== Shoot proteome of O-methyl-L-tyrosine-producing Arabidopsis thaliana versus wild type (rows 1–268 of 536) ==

Transgenic Arabidopsis thaliana plants express a GFP-tagged bacterial O-methyltransferase, MfnG, from the ubiquitin-10 promoter. The enzyme converts tyrosine into the non-canonical amino acid O-methyl-L-tyrosine (OMY), and these plants grow abnormally. Shoots of 14-day-old seedlings from this line and from wild-type Col-0 grown on MS plates were compared by label-free proteomics, in part to test whether OMY is misincorporated into plant proteins.

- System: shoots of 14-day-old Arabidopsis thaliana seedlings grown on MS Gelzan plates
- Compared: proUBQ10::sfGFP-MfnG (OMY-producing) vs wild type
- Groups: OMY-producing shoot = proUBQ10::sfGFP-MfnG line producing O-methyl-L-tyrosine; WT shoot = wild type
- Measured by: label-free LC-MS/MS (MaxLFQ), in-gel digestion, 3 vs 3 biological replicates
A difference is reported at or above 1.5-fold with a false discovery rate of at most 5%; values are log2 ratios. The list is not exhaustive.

Of 3529 proteins compared, 228 were higher and 308 lower in “OMY-producing shoot” than in “WT shoot”.

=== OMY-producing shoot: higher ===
- HDA5 (Histone deacetylase 5) [Q8RX28]  +2.9
- HEL (Hevein-like preproprotein) [P43082]  +2.8
- GSTF7 (Glutathione S-transferase F7) [Q9SRY5]  +2.6
- At5g26280 (AT5g26280/T19G15_130) [AT5G26280]  +2.4
- JAL4 (Jacalin-related lectin 4) [Q9LQ31]  +2.4
- At4g23680 (Bet v I/Major latex protein domain-containing protein) [AT4G23680]  +2.3
- BGLU23 (Beta-glucosidase 23) [Q9SR37]  +2.3
- JAL11 (Jacalin-related lectin 11) [Q5XF82]  +2.2
- RPL24A (Large ribosomal subunit protein eL24z) [Q42347]  +2.1
- ATG3 (Autophagy-related protein 3) [Q0WWQ1]  +2.0
- CRC (12S seed storage protein CRC) [Q96318]  +2.0
- GLL23 (Inactive GDSL esterase/lipase-like protein 23) [Q8W4H8]  +2.0
- IGMT4 (Indole glucosinolate O-methyltransferase 4) [Q9LPU8]  +1.9
- BGLU21 (Beta-glucosidase 21) [Q9C525]  +1.9
- JAL33 (Jacalin-related lectin 33) [O04311]  +1.9
- NAI2 (TSA1-like protein) [Q9LSB4]  +1.8
- UGT75C1 (UDP-glycosyltransferase 75C1) [Q0WW21]  +1.8
- GSTF12 (Glutathione S-transferase F12) [Q9FE46]  +1.8
- AATP2 (ADP,ATP carrier protein 2, chloroplastic) [P92935]  +1.8
- ADH1 (Alcohol dehydrogenase class-P) [P06525]  +1.8
- At2g43590 (Endochitinase At2g43590) [O24658]  +1.7
- PBP1 (PYK10-binding protein 1) [O04314]  +1.7
- At4g16260 (Probable glucan endo-1,3-beta-glucosidase At4g16260) [Q8VZJ2]  +1.7
- At1g28600 (GDSL esterase/lipase At1g28600) [Q94F40]  +1.6
- APR2 (5'-adenylylsulfate reductase 2, chloroplastic) [P92981]  +1.6
- KOR (Endoglucanase 25) [Q38890]  +1.6
- PMAT1 (Phenolic glucoside malonyltransferase 1) [Q940Z5]  +1.5
- PES (Pescadillo homolog) [Q9LYK7]  +1.5
- UGT89C1 (Flavonol 7-O-rhamnosyltransferase) [Q9LNE6]  +1.4
- JAL34 (Jacalin-related lectin 34) [O04310]  +1.4
- TRM7b (tRNA methyltransferase 7b) [AT4G25730]  +1.4
- PER71 (Peroxidase 71) [Q43387]  +1.4
- At4g19880 (Uncharacterized protein At4g19880) [AT4G19880]  +1.4
- UGT87A2 (UDP-glycosyltransferase 87A2) [O64733]  +1.3
- DOX1 (Alpha-dioxygenase 1) [Q9SGH6]  +1.3
- RS2Z32 (Serine/arginine-rich splicing factor RS2Z32) [Q9FYB7]  +1.3
- OPR1 (12-oxophytodienoate reductase 1) [Q8LAH7]  +1.3
- CHI1 (Chalcone--flavanone isomerase 1) [P41088]  +1.3
- At1g65820 (Glutathione S-transferase 3, mitochondrial) [AT1G65820]  +1.3
- ACX1 (Peroxisomal acyl-coenzyme A oxidase 1) [O65202]  +1.3
- At3g48380 (Probable Ufm1-specific protease) [Q9STL8]  +1.3
- LEC (Lectin-like protein LEC) [Q9LJR2]  +1.2
- MFP2 (Peroxisomal fatty acid beta-oxidation multifunctional protein MFP2) [Q9ZPI5]  +1.2
- KTI5 (Kunitz trypsin inhibitor 5) [Q9LMU2]  +1.2
- PUMPKIN (Uridylate kinase PUMPKIN, chloroplastic) [Q9LSA9]  +1.2
- CCR1 (Cinnamoyl-CoA reductase 1) [Q9S9N9]  +1.2
- RFNR1 (Ferredoxin--NADP reductase, root isozyme 1, chloroplastic) [Q9M0V6]  +1.2
- CGLD27 (Protein CONSERVED IN THE GREEN LINEAGE AND DIATOMS 27, chloroplastic) [Q9FN15]  +1.2
- At3g20370 (TRAF-like family protein) [AT3G20370]  +1.2
- At5g45510 (Probable disease resistance protein At5g45510) [Q8VZC7]  +1.1
- MO2 (Monooxygenase 2) [O81816]  +1.1
- GSTF2 (Glutathione S-transferase F2) [P46422]  +1.1
- UGT73C5 (UDP-glycosyltransferase 73C5) [Q9ZQ94]  +1.1
- GASA14 (Gibberellin-regulated protein 14) [Q9LFR3]  +1.1
- PGM1 (2,3-bisphosphoglycerate-independent phosphoglycerate mutase 1) [O04499]  +1.1
- DJ1E (DJ-1 protein homolog E) [Q9ZV19]  +1.1
- NOP5-1 (Probable nucleolar protein 5-1) [O04658]  +1.1
- NOP2A (25S rRNA (cytosine-C(5))-methyltransferase NOP2A) [Q9FG73]  +1.1
- JAL22 (Jacalin-related lectin 22) [O80950]  +1.1
- At5g21105 (L-ascorbate oxidase) [AT5G21105]  +1.1
- RPL7A (Large ribosomal subunit protein uL30z) [Q9SAI5]  +1.1
- GSM2 (Glc-hypersensitive mutant 2, transaldolase 2) [AT5G13420.1]  +1.1
- PGIP1 (Polygalacturonase inhibitor 1) [Q9M5J9]  +1.1
- At3g16530 (Lectin-like protein At3g16530) [Q9LK72]  +1.1
- ACX3 (Acyl-coenzyme A oxidase 3, peroxisomal) [P0CZ23]  +1.0
- PFP-BETA1 (Pyrophosphate--fructose 6-phosphate 1-phosphotransferase subunit beta 1) [Q8W4M5]  +1.0
- At4g01037 (Protein WHAT'S THIS FACTOR 1 homolog, chloroplastic) [A0MFS5]  +1.0
- CYP51G1 (Sterol 14-demethylase) [Q9SAA9]  +1.0
- ASP2 (Aspartate aminotransferase, cytoplasmic isozyme 1) [P46645]  +1.0
- OMT1 (Flavone 3'-O-methyltransferase 1) [Q9FK25]  +1.0
- EMB2750 (Pentatricopeptide repeat-containing protein At3g06430, chloroplastic) [Q9SQU6]  +1.0
- At4g18030 (Probable methyltransferase PMT14) [Q94EJ6]  +1.0
- At5g06660 (Calcium load-activated calcium channel) [AT5G06660]  +1.0
- OBGL (GTP-binding protein OBGC, chloroplastic) [Q8L7L0]  +1.0
- IMPA1 (Importin subunit alpha-1) [Q96321]  +1.0
- RTNLB3 (Reticulon-like protein B3) [Q9SH59]  +1.0
- At1g07750 (AT1G07750 protein) [AT1G07750]  +1.0
- At1g78850 (EP1-like glycoprotein 3) [Q9ZVA4]  +1.0
- At5g19440 (NAD-dependent epimerase/dehydratase domain-containing protein) [AT5G19440]  +1.0
- SOT17 (Cytosolic sulfotransferase 17) [Q9FZ80]  +1.0
- HDT3 (Histone deacetylase HDT3) [Q9LZR5]  +0.9
- PME18 (Pectinesterase/pectinesterase inhibitor 18) [Q1JPL7]  +0.9
- LIG1 (DNA ligase 1) [Q42572]  +0.9
- At1g59960 (NADP-dependent oxidoreductase domain-containing protein) [AT1G59960]  +0.9
- RH39 (DEAD-box ATP-dependent RNA helicase 39) [Q56X76]  +0.9
- RSZ22 (Serine/arginine-rich splicing factor RSZ22) [O81126]  +0.9
- At3g06530 (Uncharacterized protein At3g06530) [Q9C8Z4]  +0.9
- REC3 (Protein REDUCED CHLOROPLAST COVERAGE 3) [F4HZK4]  +0.9
- RHM1 (Trifunctional UDP-glucose 4,6-dehydratase/UDP-4-keto-6-deoxy-D-glucose 3,5-epimerase/UDP-4-keto-L-rhamnose-reductase RHM1) [Q9SYM5]  +0.9
- At3g58660 ((thale cress) hypothetical protein) [AT3G58660]  +0.9
- PMDH1 (Malate dehydrogenase 1, peroxisomal) [O82399]  +0.9
- CYP83B1 (Cytochrome P450 83B1) [O65782]  +0.9
- PES1 (Phytyl ester synthase 1, chloroplastic) [Q9ZVN2]  +0.9
- AtTRM4e (tRNA methyltransferase 4e) [AT3G13180.1]  +0.9
- PFP-ALPHA1 (Pyrophosphate--fructose 6-phosphate 1-phosphotransferase subunit alpha 1) [Q9SYP2]  +0.9
- KEU (SNARE-interacting protein KEULE) [Q9C5X3]  +0.9
- NMT1 (Phosphoethanolamine N-methyltransferase 1) [Q9FR44]  +0.9
- PER34 (Peroxidase 34) [Q9SMU8]  +0.9
- PER42 (Peroxidase 42) [Q9SB81]  +0.9
- RH3 (DEAD-box ATP-dependent RNA helicase 3, chloroplastic) [Q8L7S8]  +0.9
- CYP79F1 (Dihomomethionine N-hydroxylase) [Q949U1]  +0.9
- At1g55450 (S-adenosyl-L-methionine-dependent methyltransferases superfamily protein) [AT1G55450]  +0.9
- PPC1 (Phosphoenolpyruvate carboxylase 1) [Q9MAH0]  +0.9
- GSL-OH (Probable 2-oxoacid dependent dioxygenase) [Q9SKK4]  +0.9
- UGT85A2 (UDP-glycosyltransferase 85A2) [Q9ZWJ3]  +0.9
- MAM1 (Methylthioalkylmalate synthase 1, chloroplastic) [Q9FG67]  +0.9
- RANBP1A (Ran-binding protein 1 homolog a) [Q9LMK7]  +0.9
- At2g39670 (Radical SAM superfamily protein) [AT2G39670]  +0.9
- CYP706A1 (cytochrome P450, family 706, subfamily A, polypeptide 1) [AT4G22690]  +0.9
- ECT3 (YTH domain-containing protein ECT3) [F4K1Z0]  +0.9
- DXS (1-deoxy-D-xylulose-5-phosphate synthase, chloroplastic) [Q38854]  +0.9
- URH2 (Probable uridine nucleosidase 2) [Q8LAC4]  +0.9
- At1g14710 ((thale cress) hypothetical protein) [AT1G14710]  +0.9
- PER45 (Peroxidase 45) [Q96522]  +0.9
- At3g59020 (Importin beta-like SAD2 homolog) [F4J738]  +0.8
- At1g50920 (Nucleolar GTP-binding protein 1) [Q9C6I8]  +0.8
- EXL4 (Protein EXORDIUM-like 4) [Q9FY71]  +0.8
- At1g22410 (Phospho-2-dehydro-3-deoxyheptonate aldolase) [AT1G22410]  +0.8
- YAO (U3 snoRNP-associated protein-like YAO) [Q9M0V4]  +0.8
- LACS7 (Long chain acyl-CoA synthetase 7, peroxisomal) [Q8LKS5]  +0.8
- At1g77550 (At1g77550) [AT1G77550]  +0.8
- RH7 (DEAD-box ATP-dependent RNA helicase 7) [Q39189]  +0.8
- NSP1 (Thiohydroximate-O-sulfate sulfur/sulfate-lyase (nitrile-forming) NSP1) [Q9SDM9]  +0.8
- RACK1A (Small ribosomal subunit protein RACK1z) [O24456]  +0.8
- SVR1 (Putative ribosomal large subunit pseudouridine synthase SVR1, chloroplastic) [Q8L960]  +0.8
- DRP1C (Phragmoplastin DRP1C) [Q8LF21]  +0.8
- AKR4C8 (Aldo-keto reductase family 4 member C8) [O80944]  +0.8
- PGD3 (6-phosphogluconate dehydrogenase, decarboxylating 3, chloroplastic) [Q9FFR3]  +0.8
- At1g18700 (DNAJ heat shock N-terminal domain-containing protein) [AT1G18700]  +0.8
- PPI1 (Proton pump-interactor 1) [O23144]  +0.8
- ASP3 (Aspartate aminotransferase 3, chloroplastic) [P46644]  +0.8
- At1g42440 (At1g42440/F7F22_7) [AT1G42440]  +0.8
- At1g65020 (At1g65020) [AT1G65020]  +0.8
- At3g08947 (ARM repeat superfamily protein) [AT3G08947]  +0.8

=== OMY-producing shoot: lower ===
- ASN1 (Asparagine synthetase [glutamine-hydrolyzing] 1) [P49078]  -2.4
- At2g25530 (AFG1-like ATPase family protein) [AT2G25530]  -2.0
- SBT3.13 (Subtilisin-like protease SBT3.13) [Q8GUK4]  -2.0
- MDL2 (MIF/D-DT-like 2) [AT5G01650]  -2.0
- PSAN (Photosystem I reaction center subunit N, chloroplastic) [P49107]  -2.0
- At2g33220 (NADH dehydrogenase [ubiquinone] 1 alpha subcomplex subunit 13-B) [O49313]  -1.9
- RABA2C (Ras-related protein RABA2c) [Q96283]  -1.9
- PGRL1B (PGR5-like protein 1B, chloroplastic) [Q8GYC7]  -1.8
- FBA5 (Fructose-bisphosphate aldolase 5, cytosolic) [O65581]  -1.7
- PIP2-2 (Aquaporin PIP2-2) [P43287]  -1.7
- PSBR (Photosystem II 10 kDa polypeptide, chloroplastic) [P27202]  -1.6
- CuAOalpha2 (Amine oxidase [copper-containing] alpha 2, peroxisomal) [F4IAX0]  -1.6
- PATL1 (Patellin-1) [Q56WK6]  -1.6
- PNSL1 (Photosynthetic NDH subunit of lumenal location 1, chloroplastic) [O80634]  -1.6
- At3g18790 ((thale cress) hypothetical protein) [AT3G18790]  -1.6
- At3g63540 (Thylakoid lumenal 19 kDa protein, chloroplastic) [P82658]  -1.6
- CCD4 (Probable carotenoid cleavage dioxygenase 4, chloroplastic) [O49675]  -1.6
- LHCA5 (Photosystem I chlorophyll a/b-binding protein 5, chloroplastic) [Q9C639]  -1.5
- PSAG (Photosystem I reaction center subunit V, chloroplastic) [Q9S7N7]  -1.5
- GGAT2 (Glutamate--glyoxylate aminotransferase 2) [Q9S7E9]  -1.5
- GLO5 (Glycolate oxidase 3) [O49506]  -1.5
- PNSL3 (Photosynthetic NDH subunit of lumenal location 3, chloroplastic) [Q9SGH4]  -1.5
- PNSL4 (Photosynthetic NDH subunit of lumenal location 4, chloroplastic) [Q9SCY3]  -1.5
- DEG11 (light-harvesting chlorophyll-protein complex II subunit B1, LIGHT-HARVESTING CHLOROPHYLL-PROTEIN COMPLEX II SUBUNIT B1) [AT2G34430.1]  -1.4
- PSAE2 (Photosystem I reaction center subunit IV B, chloroplastic) [Q9S714]  -1.4
- psaC (Photosystem I iron-sulfur center) [P62090]  -1.4
- PSBQ2 (Oxygen-evolving enhancer protein 3-2, chloroplastic) [Q41932]  -1.4
- PTAC5 (Protein disulfide isomerase pTAC5, chloroplastic) [A1A6M1]  -1.4
- GPX1 (Phospholipid hydroperoxide glutathione peroxidase 1, chloroplastic) [P52032]  -1.4
- ndhS (NAD(P)H-quinone oxidoreductase subunit S, chloroplastic) [Q9T0A4]  -1.4
- ndhU (NAD(P)H-quinone oxidoreductase subunit U, chloroplastic) [Q84VQ4]  -1.4
- OHP2 (Light-harvesting complex-like protein OHP2, chloroplastic) [Q9FEC1]  -1.4
- PIP2-6 (Probable aquaporin PIP2-6) [Q9ZV07]  -1.4
- At5g63180 (Probable pectate lyase 22) [Q93Z25]  -1.4
- PSAE1 (Photosystem I reaction center subunit IV A, chloroplastic) [Q9S831]  -1.4
- At2g24420 (AT2G24420 protein) [AT2G24420]  -1.4
- ENH1 (enhancer of sos3-1) [AT5G17170.1]  -1.3
- At4g24930 (Thylakoid lumenal 17.9 kDa protein, chloroplastic) [Q9SW33]  -1.3
- At2g44210 (At2g44210/F4I1.2) [AT2G44210]  -1.3
- At3g02730 (Thioredoxin F1, chloroplastic) [Q9XFH8]  -1.3
- At1g26761 (Arabinanase/levansucrase/invertase) [AT1G26761]  -1.3
- ALA11 (Probable phospholipid-transporting ATPase 11) [Q9SAF5]  -1.3
- At3g61870 (Plant/protein) [AT3G61870]  -1.3
- ndhK (NAD(P)H-quinone oxidoreductase subunit K, chloroplastic) [P56756]  -1.2
- TL17 (Thylakoid lumenal 17.4 kDa protein, chloroplastic) [P81760]  -1.2
- LHCA2 (Photosystem I chlorophyll a/b-binding protein 2, chloroplastic) [Q9SYW8]  -1.2
- PGR5 (Protein PROTON GRADIENT REGULATION 5, chloroplastic) [Q9SL05]  -1.2
- LHCB2.2 (Chlorophyll a-b binding protein 2.2, chloroplastic) [Q9S7J7]  -1.2
- At1g54500 (At1g54500/F20D21_31) [AT1G54500]  -1.2
- At2g01600 (Putative clathrin assembly protein At2g01600) [Q8LBH2]  -1.2
- At2g30170 (Probable protein phosphatase 2C 26) [O64730]  -1.2
- PAP9 (Probable plastid-lipid-associated protein 9, chloroplastic) [Q9M2P7]  -1.2
- PNSB4 (Photosynthetic NDH subunit of subcomplex B 4, chloroplastic) [Q8RXS1]  -1.2
- psaA (Photosystem I P700 chlorophyll a apoprotein A1) [P56766]  -1.2
- FKBP19 (Peptidyl-prolyl cis-trans isomerase FKBP19, chloroplastic) [Q9LYR5]  -1.2
- At2g44920 (Thylakoid lumenal 15 kDa protein 1, chloroplastic) [O22160]  -1.2
- PSBQ1 (Oxygen-evolving enhancer protein 3-1, chloroplastic) [Q9XFT3]  -1.2
- PSAD2 (Photosystem I reaction center subunit II-2, chloroplastic) [Q9SA56]  -1.2
- ELD1 (Glycosyltransferase-like KOBITO 1) [Q9C9Z9]  -1.2
- PIFI (Protein POST-ILLUMINATION CHLOROPHYLL FLUORESCENCE INCREASE, chloroplastic) [Q9LVZ5]  -1.2
- PNSB2 (Photosynthetic NDH subunit of subcomplex B 2, chloroplastic) [Q94AQ8]  -1.2
- CURT1B (Protein CURVATURE THYLAKOID 1B, chloroplastic) [Q8LCA1]  -1.2
- NAP1 (Protein NAP1) [Q5S2C4]  -1.2
- ndhM (NAD(P)H-quinone oxidoreductase subunit M, chloroplastic) [Q2V2S7]  -1.2
- FTRC (Ferredoxin-thioredoxin reductase catalytic chain, chloroplastic) [Q9SJ89]  -1.2
- PSB27-1 (Photosystem II repair protein PSB27-H1, chloroplastic) [Q9LR64]  -1.2
- TGG2 (Myrosinase 2) [Q9C5C2]  -1.2
- At5g24165 ((thale cress) hypothetical protein) [AT5G24165]  -1.2
- SYD (Chromatin structure-remodeling complex protein SYD) [F4IHS2]  -1.2
- PNSB1 (Photosynthetic NDH subunit of subcomplex B 1, chloroplastic) [Q9S9N6]  -1.2
- At5g35170 (Adenylate kinase 5, chloroplastic) [Q8VYL1]  -1.2
- psbC (Photosystem II CP43 reaction center protein) [P56778]  -1.2
- CYP37 (Peptidyl-prolyl cis-trans isomerase CYP37, chloroplastic) [P82869]  -1.1
- FUM2 (Fumarate hydratase 2) [Q9FI53]  -1.1
- psaB (Photosystem I P700 chlorophyll a apoprotein A2) [P56767]  -1.1
- ATPGLP1 (2-phosphoglycolate phosphatase 1) [AT5G36700.1]  -1.1
- At1g02475 (Polyketide cyclase/dehydrase and lipid transport superfamily protein) [AT1G02475]  -1.1
- ndhO (NAD(P)H-quinone oxidoreductase subunit O, chloroplastic) [Q9S829]  -1.1
- PSBO1 (Oxygen-evolving enhancer protein 1-1, chloroplastic) [P23321]  -1.1
- psbB (Photosystem II CP47 reaction center protein) [P56777]  -1.1
- At1g79260 (Peroxynitrite isomerase Rv2717c) [O64527]  -1.1
- PPL1 (PsbP-like protein 1, chloroplastic) [P82538]  -1.1
- At4g12830 (AT4g12830/T20K18_180) [AT4G12830]  -1.1
- GLP1 (Germin-like protein subfamily 3 member 1) [P94040]  -1.1
- LHCB4.2 (Chlorophyll a-b binding protein CP29.2, chloroplastic) [Q9XF88]  -1.1
- PDE334 (PIGMENT DEFECTIVE 334) [AT4G32260]  -1.1
- At1g32220 (Uncharacterized protein At1g32220, chloroplastic) [Q9FVR6]  -1.1
- PSBO2 (Oxygen-evolving enhancer protein 1-2, chloroplastic) [Q9S841]  -1.1
- At1g52510 ((thale cress) hypothetical protein) [AT1G52510]  -1.1
- psbF (Cytochrome b559 subunit beta) [P62095]  -1.1
- At4g32960 (BRISC and BRCA1-A complex member 1) [AT4G32960]  -1.1
- petC (Cytochrome b6-f complex iron-sulfur subunit, chloroplastic) [Q9ZR03]  -1.1
- LHCA3 (Photosystem I chlorophyll a/b-binding protein 3-1, chloroplastic) [Q9SY97]  -1.1
- BXL5 (Probable beta-D-xylosidase 5) [Q9LJN4]  -1.1
- LHCA1 (Chlorophyll a-b binding protein 6, chloroplastic) [Q01667]  -1.0
- PAP1 (Probable plastid-lipid-associated protein 1, chloroplastic) [O81439]  -1.0
- FKBP16-4 (Peptidyl-prolyl cis-trans isomerase FKBP16-4, chloroplastic) [Q9SR70]  -1.0
- psbD (Photosystem II D2 protein) [P56761]  -1.0
- psbE (Cytochrome b559 subunit alpha) [P56779]  -1.0
- LHCA4 (Chlorophyll a-b binding protein 4, chloroplastic) [P27521]  -1.0
- At4g39420 (Spatacsin carboxy-terminus protein) [AT4G39420]  -1.0
- PPD6 (PsbP domain-containing protein 6, chloroplastic) [Q9LXX5]  -1.0
- IF3-4 (Translation initiation factor IF3-4, chloroplastic) [Q94B52]  -1.0
- At5g64380 (fructose-bisphosphatase) [AT5G64380]  -1.0
- At4g33625 (At4g33625) [AT4G33625]  -1.0
- At4g10300 ((S)-ureidoglycine aminohydrolase cupin domain-containing protein) [AT4G10300]  -1.0
- HBS1 (Super Killer 7, Hsp70 subfamily B Suppressor 1) [AT5G10630]  -1.0
- PEX11B (Peroxisomal membrane protein 11B) [Q9STY0]  -1.0
- SOQ1 (Protein SUPPRESSOR OF QUENCHING 1, chloroplastic) [Q8VZ10]  -1.0
- EXL2 (Protein EXORDIUM-like 2) [Q9FE06]  -1.0
- At5g22620 (Probable 2-carboxy-D-arabinitol-1-phosphatase) [Q9FNJ9]  -1.0
- petA (Cytochrome f) [P56771]  -1.0
- At5g24490 (30S ribosomal protein) [AT5G24490]  -1.0
- PSBP1 (Oxygen-evolving enhancer protein 2-1, chloroplastic) [Q42029]  -1.0
- NCER2 (Neutral ceramidase 2) [Q304B9]  -1.0
- PSAF (Photosystem I reaction center subunit III, chloroplastic) [Q9SHE8]  -1.0
- PTAC16 (Protein PLASTID TRANSCRIPTIONALLY ACTIVE 16, chloroplastic) [Q9STF2]  -1.0
- RPI4 (Probable ribose-5-phosphate isomerase 4, chloroplastic) [Q9FI13]  -1.0
- At5g65840 (Thioredoxin superfamily protein) [AT5G65840]  -1.0
- PATL2 (Patellin-2) [Q56ZI2]  -1.0
- PTI13 (PTI1-like tyrosine-protein kinase 3) [B9DFG5]  -1.0
- APXT (L-ascorbate peroxidase T, chloroplastic) [Q42593]  -1.0
- ndhH (NAD(P)H-quinone oxidoreductase subunit H, chloroplastic) [P56753]  -1.0
- PPH1 (Protein phosphatase 2C 57) [P49599]  -1.0
- At5g38940 (Germin-like protein subfamily 1 member 11) [Q9FMA8]  -1.0
- VSP3 (Vegetative Storage Protein 3) [AT4G29260.1]  -1.0
- petB (Cytochrome b6) [P56773]  -1.0
- PGRL1A (PGR5-like protein 1A, chloroplastic) [Q8H112]  -1.0
- TPS8 (Probable alpha,alpha-trehalose-phosphate synthase [UDP-forming] 8) [Q0WUI9]  -0.9
- ndhJ (NAD(P)H-quinone oxidoreductase subunit J, chloroplastic) [P56754]  -0.9
- At4g33500 (Probable protein phosphatase 2C 62) [Q93V88]  -0.9
- At5g07030 (Peptidase A1 domain-containing protein) [AT5G07030]  -0.9
- RPE (Ribulose-5-phosphate-3-epimerase, chloroplastic) [Q9SAU2]  -0.9
- CYP38 (Peptidyl-prolyl cis-trans isomerase CYP38, chloroplastic) [Q9SSA5]  -0.9

Defence and ER-body proteins rise, including the β-glucosidases BGLU23 and BGLU21, PBP1, several jacalin lectins, hevein-like protein and a chitinase. Glutathione S-transferases and glycosyltransferases also increase. Many photosynthetic proteins fall (PSAN, PSAG, PGRL1B, lumenal NDH subunits), as does asparagine synthetase ASN1; the rise of the seed storage protein CRC may reflect slower use of cotyledon reserves in growth-impaired seedlings, and only one transgenic line was compared with wild type.